## HVO_2417, DUF2150 family protein in Haloferax volcanii

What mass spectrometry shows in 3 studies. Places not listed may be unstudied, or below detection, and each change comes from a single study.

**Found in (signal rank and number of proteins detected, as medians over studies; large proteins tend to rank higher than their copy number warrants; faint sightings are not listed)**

- cultured cells  #400 of 2100 (2 studies, 57 to 740)

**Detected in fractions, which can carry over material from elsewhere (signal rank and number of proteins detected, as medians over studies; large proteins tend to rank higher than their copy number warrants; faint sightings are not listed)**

- cultured cells, soluble fraction  #280 of 2200 (1 study)
- cultured cells, membranes  #490 of 2200 (1 study)